# COTL1, Coactosin like F-actin binding protein 1, Chlorocebus sabaeus

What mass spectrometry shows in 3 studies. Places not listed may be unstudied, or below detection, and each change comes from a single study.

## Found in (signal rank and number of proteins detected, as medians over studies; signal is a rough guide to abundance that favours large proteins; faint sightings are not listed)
• COS-7 cells [rank 830 of 7900 (1 study)]
• Vero E6 cells (Chlorocebus sabaeus with Severe acute respiratory syndrome coronavirus 2) [rank 860 of 5200 (2 studies, 310 to 1400)]
• Vero E6 cells [rank 850 of 5100 (2 studies, 210 to 1500)]